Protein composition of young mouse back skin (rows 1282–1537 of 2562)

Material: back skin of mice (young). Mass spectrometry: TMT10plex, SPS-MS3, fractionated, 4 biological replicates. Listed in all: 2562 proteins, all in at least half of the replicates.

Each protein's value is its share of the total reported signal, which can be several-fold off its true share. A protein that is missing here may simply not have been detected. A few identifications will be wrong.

Ndufa8: 75 ppm; Slc25a11: 75 ppm; Stat3: 74 ppm; Dnm1l: 74 ppm; Dek: 74 ppm; Oplah: 74 ppm; Czib: 74 ppm; Trap1: 74 ppm; Sephs1: 74 ppm; Srsf6: 74 ppm; Rpl34: 74 ppm; Csde1: 74 ppm; Alad: 73 ppm; Aldh18a1: 73 ppm; Dag1: 73 ppm; Steap3: 72 ppm; Anp32b: 72 ppm; Rala: 72 ppm; Mpst: 72 ppm; Get3: 72 ppm; Pcmt1: 72 ppm; Synpo2: 72 ppm; Dync1li1: 72 ppm; Gusb: 72 ppm; Mtdh: 71 ppm.
Nrdc: 71 ppm; Pitrm1: 71 ppm; Ahsa1: 71 ppm; Crybg1: 71 ppm; Dazap1: 71 ppm; Tgm5: 71 ppm; Mlec: 71 ppm; Myl12a: 71 ppm; Dync1i2: 70 ppm; Rock2: 70 ppm; Pdlim1: 70 ppm; Snx5: 70 ppm; Ethe1: 70 ppm; Actl6a: 70 ppm; Tap1: 70 ppm; Rpl31: 70 ppm; Rtn4: 70 ppm; Pltp: 70 ppm; Sh3glb2: 70 ppm; Dnase2: 69 ppm; Prrc1: 69 ppm; Gstk1: 69 ppm; Elob: 69 ppm; Dhcr24: 69 ppm; Rpl11: 69 ppm.
Cnpy2: 69 ppm; Atp2b1: 69 ppm; Psme3: 69 ppm; Naxe: 68 ppm; Dbt: 68 ppm; Luc7l2: 68 ppm; Lrpap1: 68 ppm; Srm: 68 ppm; Apip: 68 ppm; Tuba8: 67 ppm; Eif6: 67 ppm; Naa50: 67 ppm; Snrpb/Snrpn: 67 ppm; Gpx7: 67 ppm; Snrpd3: 67 ppm; Psmd12: 67 ppm; Sacm1l: 67 ppm; Grpel1: 67 ppm; Cops8: 67 ppm; Glul: 67 ppm; Ergic1: 67 ppm; Ctss: 66 ppm; Amacr: 66 ppm; Afm: 66 ppm; Myo18a: 66 ppm.
Col5a3: 66 ppm; Coro7: 66 ppm; Pspc1: 66 ppm; Appl1: 66 ppm; Tmed2: 66 ppm; Mdp1: 65 ppm; Supt5h: 65 ppm; Capns1: 65 ppm; Acsf2: 65 ppm; Psat1: 65 ppm; Pycard: 65 ppm; Plod1: 65 ppm; Igkv10-95: 65 ppm; Acat2: 65 ppm; Septin8: 65 ppm; Ccar2: 64 ppm; Ssr4: 64 ppm; Emilin1: 64 ppm; Cacybp: 64 ppm; Myo5a: 64 ppm; Arpc1a: 64 ppm; Cfd: 64 ppm; Pfdn5: 64 ppm; Sugt1: 63 ppm; Timm13: 63 ppm.
Bphl: 63 ppm; Rap1a: 63 ppm; Klc3: 63 ppm; Prpf19: 63 ppm; Ptbp3: 63 ppm; Ppp1cb: 63 ppm; Uba2: 63 ppm; Rhog: 63 ppm; Scfd1: 63 ppm; Ptma: 63 ppm; Dpep1: 63 ppm; Hsd17b7: 63 ppm; Krt26: 63 ppm; Klc1: 63 ppm; Arf4: 63 ppm; Rbm8a: 63 ppm; Dynlrb1: 63 ppm; Mme: 62 ppm; Pisd: 62 ppm; Ighv1-26: 62 ppm; Eif2a: 62 ppm; Igkv12-46: 62 ppm; Sh3bgrl3: 62 ppm; Mapk14: 62 ppm; Marcks: 62 ppm.
Eln: 62 ppm; Ndufb8: 62 ppm; Sec23ip: 62 ppm; Kif13b: 62 ppm; Ltbp4: 62 ppm; Stx12: 61 ppm; Sec22b: 61 ppm; Fndc1: 61 ppm; Ikbip: 61 ppm; Fkbp1a: 61 ppm; Myo1d: 61 ppm; Gpd1: 61 ppm; Mydgf: 61 ppm; Acaca: 61 ppm; Hars1: 61 ppm; Nono: 61 ppm; Mat2b: 60 ppm; Vps4b: 60 ppm; Dnajb11: 60 ppm; Nme1: 60 ppm; Lactb: 60 ppm; Nfib: 60 ppm; Dnajc9: 60 ppm; Stxbp3: 60 ppm; Samm50: 60 ppm.
Sntb1: 60 ppm; Col28a1: 60 ppm; Hacd3: 60 ppm; Flot2: 60 ppm; Bcap31: 60 ppm; Cd163: 60 ppm; Ncln: 60 ppm; Spcs1: 60 ppm; Capn12: 60 ppm; Cryz: 59 ppm; Rps28: 59 ppm; Ephx2: 59 ppm; Mpc2/Znf142: 59 ppm; Sts: 59 ppm; Ube2m: 59 ppm; Fkbp5: 59 ppm; Hook3: 59 ppm; Scrn1: 59 ppm; Pdlim2: 59 ppm; Tgm1: 59 ppm; Ambp: 59 ppm; Twf1: 59 ppm; Eps15l1: 59 ppm; Sec23a: 59 ppm; Gdpd3: 59 ppm.
Mccc2: 59 ppm; Lpp: 59 ppm; Fkbp7: 59 ppm; Fhl1: 58 ppm; Uqcrq: 58 ppm; Eci2: 58 ppm; Zmpste24: 58 ppm; Naga: 58 ppm; Ap2s1: 58 ppm; Sae1: 58 ppm; Oxsr1: 58 ppm; Blvra: 58 ppm; Rexo2: 58 ppm; Lims1: 58 ppm; Cryl1: 58 ppm; Hdhd2: 58 ppm; Pld3: 58 ppm; Tmed7: 58 ppm; Steap4: 58 ppm; Thbs1: 57 ppm; Cyrib: 57 ppm; Fnbp1: 57 ppm; Hmox2: 57 ppm; Methig1: 57 ppm; Chordc1: 57 ppm.
Tbl2: 57 ppm; Cd55: 57 ppm; Myom1: 57 ppm; Mob4: 57 ppm; Ilk: 57 ppm; Entpd2: 57 ppm; Slc25a24: 57 ppm; Akr7a2: 57 ppm; Il1rn: 56 ppm; Lad1: 56 ppm; Gnb1: 56 ppm; Snu13: 56 ppm; Pdcd5: 56 ppm; Hspa4l: 56 ppm; Rab5b: 56 ppm; Aox4: 56 ppm; Sdr16c6: 56 ppm; Rmdn3: 56 ppm; Nars1: 56 ppm; Ppfibp1: 56 ppm; Atp6v1h: 56 ppm; Gnas: 56 ppm; Fbln1: 56 ppm; Clip1: 55 ppm; Sf3a3: 55 ppm.
Dlg1: 55 ppm; Dpm1: 55 ppm; Cad: 55 ppm; Eps15: 55 ppm; Rprd1b: 55 ppm; Anp32e: 55 ppm; Slc25a1: 55 ppm; Adss1: 55 ppm; Rab1b: 55 ppm; Atp1a2: 55 ppm; Pygl: 55 ppm; Raly: 55 ppm; Tcea1: 55 ppm; Sh3glb1: 54 ppm; Tm9sf4: 54 ppm; Auh: 54 ppm; Cnn3: 54 ppm; Nomo1: 54 ppm; Ahcyl1: 54 ppm; Cul5: 54 ppm; Mmp2: 54 ppm; Son: 54 ppm; Fbn2: 54 ppm; Esrp1: 54 ppm; Banf1: 54 ppm.
F12: 54 ppm; Snx27: 54 ppm; Qdpr: 54 ppm; Calhm4: 54 ppm; Hp: 53 ppm; Hdgfl3: 53 ppm.